# Proteins released by term human placental explants into culture medium [1-245 of 490]

Explants from term placentas delivered by caesarean section were cultured for 48 h under low oxygen in a protein-poor medium without added albumin. The conditioned medium was cleared of blood cells and debris by centrifugation and profiled as the tissue's secretome. These untreated explants are the baseline for nanoparticle exposures.

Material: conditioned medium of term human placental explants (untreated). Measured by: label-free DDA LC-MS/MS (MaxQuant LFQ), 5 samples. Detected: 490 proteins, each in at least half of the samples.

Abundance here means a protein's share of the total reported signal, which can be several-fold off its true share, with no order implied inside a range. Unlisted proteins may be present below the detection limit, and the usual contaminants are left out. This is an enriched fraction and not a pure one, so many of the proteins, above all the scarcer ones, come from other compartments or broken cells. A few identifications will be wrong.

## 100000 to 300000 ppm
Gene	Protein name
ALB	Albumin

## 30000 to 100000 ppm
Gene name	Description
A2M	Alpha-2-macroglobulin
IGHG1	Immunoglobulin heavy constant gamma 1
PDIA3	Protein disulfide-isomerase A3
TF	Serotransferrin

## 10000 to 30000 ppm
Gene name	Protein name
ACTG1	Actin, cytoplasmic 2
C3	Complement C3
CALR	Calreticulin
F13A1	Coagulation factor XIII A chain
HSP90B1	Endoplasmin
HSPA5	Endoplasmic reticulum chaperone BiP
IGLL5/IGLC1	Immunoglobulin lambda-like polypeptide 5
P4HB	Protein disulfide-isomerase
PPIB	Peptidyl-prolyl cis-trans isomerase B
SERPINA1	Alpha-1-antitrypsin
TKT	Transketolase
TPI1	Triosephosphate isomerase
YWHAE	14-3-3 protein epsilon
YWHAZ	14-3-3 protein zeta/delta

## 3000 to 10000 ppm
Gene	Protein name
ACTN4	Alpha-actinin-4
AKR1B1	Aldo-keto reductase family 1 member B1
ALDOA	Fructose-bisphosphate aldolase A
ALPP	Alkaline phosphatase, placental type
ANXA1	Annexin A1
APOA1	Apolipoprotein A-I
CALM3/CALM2/CALM1	Calmodulin-3
CALU	Calumenin
CSH2/CSH1	Chorionic somatomammotropin hormone 2
ENDOU	Uridylate-specific endoribonuclease
ENO1	Alpha-enolase
FGB	Fibrinogen beta chain
FGG	Fibrinogen gamma chain
FN1	Fibronectin
FTL	Ferritin light chain
GANAB	Neutral alpha-glucosidase AB
GAPDH	Glyceraldehyde-3-phosphate dehydrogenase
GSN	Gelsolin
H2BC4/H2BC12/H2BC14/…	Histone H2B type 1-C/E/F/G/I
H3C15/H3-4/H3C1/…	Histone H3.2
H4C1	Histone H4
HBA1	Hemoglobin subunit alpha
HBG2	Hemoglobin subunit gamma-2
HPX	Hemopexin
HSD17B1	17-beta-hydroxysteroid dehydrogenase type 1
HSP90AA1	Heat shock protein HSP 90-alpha
HSPA8	Heat shock cognate 71 kDa protein
IGHG2	Immunoglobulin heavy constant gamma 2
IGHG3	Immunoglobulin heavy constant gamma 3
IGHG4	Immunoglobulin heavy constant gamma 4
IGKC	Immunoglobulin kappa constant
LDHB	L-lactate dehydrogenase B chain
MDH1	Malate dehydrogenase, cytoplasmic
MSN	Moesin
PDIA6	Protein disulfide-isomerase A6
PEBP1	Phosphatidylethanolamine-binding protein 1
PGK1	Phosphoglycerate kinase 1
PNP	Purine nucleoside phosphorylase
PRKCSH	Glucosidase 2 subunit beta
RCN1	Reticulocalbin-1
SERPINE1	Plasminogen activator inhibitor 1
TALDO1	Transaldolase
TIMP1	Metalloproteinase inhibitor 1
TPM4	Tropomyosin alpha-4 chain
VIM	Vimentin
YWHAB	14-3-3 protein beta/alpha

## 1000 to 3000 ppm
Gene	Name
A1BG	Alpha-1B-glycoprotein
ACTC1/ACTA2/ACTG2/…	Actin, alpha cardiac muscle 1
AHCY	Adenosylhomocysteinase
AHSG	Alpha-2-HS-glycoprotein
ANXA2/ANXA2P2	Annexin A2
APOH	Beta-2-glycoprotein 1
ARHGDIA	Rho GDP-dissociation inhibitor 1
BASP1	Brain acid soluble protein 1
BPGM	Bisphosphoglycerate mutase
C4B	Complement C4-B
CFB	Complement factor B
CFH	Complement factor H
CFL1	Cofilin-1
CNDP2	Cytosolic non-specific dipeptidase
COTL1	Coactosin-like protein
CP	Ceruloplasmin
EEF2	Elongation factor 2
EZR	Ezrin
FABP4	Fatty acid-binding protein, adipocyte
FABP5	Fatty acid-binding protein 5
FBLN1	Fibulin-1
FGA	Fibrinogen alpha chain
FLNA	Filamin-A
GC	Vitamin D-binding protein
GDI2	Rab GDP dissociation inhibitor beta
GPI	Glucose-6-phosphate isomerase
GSTP1	Glutathione S-transferase P
H2AC14/H2AC12/H2AC11/…	Histone H2A type 1-J
HSP90AB1	Heat shock protein HSP 90-beta
HSPB1	Heat shock protein beta-1
IDH1	Isocitrate dehydrogenase [NADP] cytoplasmic
IGHA1	Immunoglobulin heavy constant alpha 1
IGKV3-20	Immunoglobulin kappa variable 3-20
IGLC3/IGLC2/IGLC6	Immunoglobulin lambda constant 3
ITIH2	Inter-alpha-trypsin inhibitor heavy chain H2
KRT8	Keratin, type II cytoskeletal 8
LAP3	Cytosol aminopeptidase
LCP1	Plastin-2
LUM	Lumican
MYDGF	Myeloid-derived growth factor
ORM1	Alpha-1-acid glycoprotein 1
PAGE4	P antigen family member 4
PDIA4	Protein disulfide-isomerase A4
PFN1	Profilin-1
PGAM1	Phosphoglycerate mutase 1
PGM2	Phosphopentomutase
PKM	Pyruvate kinase PKM
PLG	Plasminogen
PPIA	Peptidyl-prolyl cis-trans isomerase A
PRDX1	Peroxiredoxin-1
PRDX6	Peroxiredoxin-6
SERPINA3	Alpha-1-antichymotrypsin
SERPINB1	Leukocyte elastase inhibitor
SERPINB6	Serpin B6
SERPINB9	Serpin B9
SOD1	Superoxide dismutase [Cu-Zn]
SPARC	SPARC
TFRC	Transferrin receptor protein 1
TGM2	Protein-glutamine gamma-glutamyltransferase 2
TPM2	Tropomyosin beta chain
TPM3	Tropomyosin alpha-3 chain
TUBA1B/TUBA1A/TUBA1C/…	Tubulin alpha-1B chain
TXN	Thioredoxin
TXNDC5	Thioredoxin domain-containing protein 5
VCL	Vinculin
VCP	Transitional endoplasmic reticulum ATPase
YWHAG	14-3-3 protein gamma

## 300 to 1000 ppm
Symbol	Protein name
ACO1	Cytoplasmic aconitate hydratase
ACTN1	Alpha-actinin-1
ACTR2	Actin-related protein 2
ACTR3	Actin-related protein 3
AFP	Alpha-fetoprotein
AGT	Angiotensinogen
AKR1A1	Aldo-keto reductase family 1 member A1
ALDH1A1	Aldehyde dehydrogenase 1A1
AMBP	Protein AMBP
ANXA4	Annexin A4
ANXA5	Annexin A5
ANXA6	Annexin A6
ARHGDIB	Rho GDP-dissociation inhibitor 2
BCAM	Basal cell adhesion molecule
C7	Complement component C7
CAP1	Adenylyl cyclase-associated protein 1
CAPZB	F-actin-capping protein subunit beta
CBR1	Carbonyl reductase [NADPH] 1
CD163	Scavenger receptor cysteine-rich type 1 protein M130
CD59	CD59 glycoprotein
CDH5	Cadherin-5
CLIC1	Chloride intracellular channel protein 1
CLIC4	Chloride intracellular channel protein 4
CPPED1	Serine/threonine-protein phosphatase CPPED1
CSPG4	Chondroitin sulfate proteoglycan 4
DAG1	Dystroglycan 1
DNAH8	Dynein axonemal heavy chain 8
EEF1A1P5/EEF1A1	Putative elongation factor 1-alpha-like 3
EFEMP1	EGF-containing fibulin-like extracellular matrix protein 1
EIF4A2	Eukaryotic initiation factor 4A-II
EML2	Echinoderm microtubule-associated protein-like 2
ERAP1	Endoplasmic reticulum aminopeptidase 1
ERP29	Endoplasmic reticulum resident protein 29
ERP44	Endoplasmic reticulum resident protein 44
FKBP2	Peptidyl-prolyl cis-trans isomerase FKBP2
FLT1	Vascular endothelial growth factor receptor 1
FSCN1	Fascin
FSTL1	Follistatin-related protein 1
FTH1	Ferritin heavy chain
GAA	Lysosomal alpha-glucosidase
GDA	Guanine deaminase
GDI1	Rab GDP dissociation inhibitor alpha
GLOD4	Glyoxalase domain-containing protein 4
GNPDA1	Glucosamine-6-phosphate deaminase 1
HDGF	Hepatoma-derived growth factor
HMGA1	High mobility group protein HMG-I/HMG-Y
HMGB3	High mobility group protein B3
HNRNPA1/HNRNPA1L2	Heterogeneous nuclear ribonucleoprotein A1
HNRNPA2B1	Heterogeneous nuclear ribonucleoproteins A2/B1
HSPA1B/HSPA1A	Heat shock 70 kDa protein 1B
HYOU1	Hypoxia up-regulated protein 1
IGFBP3	Insulin-like growth factor-binding protein 3
IGHM	Immunoglobulin heavy constant mu
IGKV3-15/IGKV3D-15/IGKV3D-7	Immunoglobulin kappa variable 3-15
IQGAP1	Ras GTPase-activating-like protein IQGAP1
ISYNA1	Inositol-3-phosphate synthase 1
ITIH1	Inter-alpha-trypsin inhibitor heavy chain H1
ITIH4	Inter-alpha-trypsin inhibitor heavy chain H4
KCTD12	BTB/POZ domain-containing protein KCTD12
KNG1	Kininogen-1
KRT18	Keratin, type I cytoskeletal 18
KRT19	Keratin, type I cytoskeletal 19
LDHA	L-lactate dehydrogenase A chain
LRP1	Prolow-density lipoprotein receptor-related protein 1
MARCKS	Myristoylated alanine-rich C-kinase substrate
MCAM	Cell surface glycoprotein MUC18
MDH2	Malate dehydrogenase, mitochondrial
MESD	LRP chaperone MESD
MMP1	Interstitial collagenase
MYL12A/MYL12B	Myosin regulatory light chain 12A
NIBAN2	Protein Niban 2
NME2/NME2P1	Nucleoside diphosphate kinase B
NPEPPS	Puromycin-sensitive aminopeptidase
ORM2	Alpha-1-acid glycoprotein 2
PARK7	Parkinson disease protein 7
PGD	6-phosphogluconate dehydrogenase, decarboxylating
PGM1	Phosphoglucomutase-1
POGLUT3	Protein O-glucosyltransferase 3
PRDX2	Peroxiredoxin-2
PRDX4	Peroxiredoxin-4
PSG3	Pregnancy-specific beta-1-glycoprotein 3
PSG4	Pregnancy-specific beta-1-glycoprotein 4
PSMA1	Proteasome subunit alpha type-1
PSMA6	Proteasome subunit alpha type-6
PSMA7	Proteasome subunit alpha type-7
PSMB1	Proteasome subunit beta type-1
PSMB4	Proteasome subunit beta type-4
PSMB5	Proteasome subunit beta type-5
PTMA	Prothymosin alpha
PTPRF	Receptor-type tyrosine-protein phosphatase F
RASA1	Ras GTPase-activating protein 1
S100P	Protein S100-P
SERPINA6	Corticosteroid-binding globulin
SERPINB2	Plasminogen activator inhibitor 2
SERPINC1	Antithrombin-III
SERPINE2	Glia-derived nexin
SERPINF1	Pigment epithelium-derived factor
SERPINF2	Alpha-2-antiplasmin
SERPING1	Plasma protease C1 inhibitor
SET	Protein SET
SLC2A1	Solute carrier family 2, facilitated glucose transporter member 1
SPINT1	Kunitz-type protease inhibitor 1
TAGLN2	Transgelin-2
TGFBI	Transforming growth factor-beta-induced protein ig-h3
THBS1	Thrombospondin-1
TPT1	Translationally-controlled tumor protein
TTR	Transthyretin
TUBB4B/TUBB4A	Tubulin beta-4B chain
TXNRD1	Thioredoxin reductase 1, cytoplasmic
UGGT1	UDP-glucose:glycoprotein glucosyltransferase 1
VTN	Vitronectin
WARS1	Tryptophan--tRNA ligase, cytoplasmic
WDR1	WD repeat-containing protein 1

Plasma proteins lead the list, including albumin, IgG, transferrin, alpha-2-macroglobulin and complement C3. They come largely from blood trapped in the placental tissue. Placenta-specific products are also present, such as chorionic somatomammotropin (placental lactogen) and placental alkaline phosphatase.